== nrbp1 (Nuclear receptor-binding protein 1), Danio rerio ==

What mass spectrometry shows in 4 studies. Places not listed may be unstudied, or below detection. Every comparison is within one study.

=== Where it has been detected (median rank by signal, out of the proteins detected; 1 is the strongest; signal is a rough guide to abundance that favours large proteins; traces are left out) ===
atrium  no. 1800 of 5300 (1 study)
ventricle  no. 1800 of 5000 (1 study)
PAC2 cells  no. 2400 of 6400 (1 study)
larva  no. 3800 of 6000 (1 study)
larval trunk  no. 3900 of 5700 (1 study)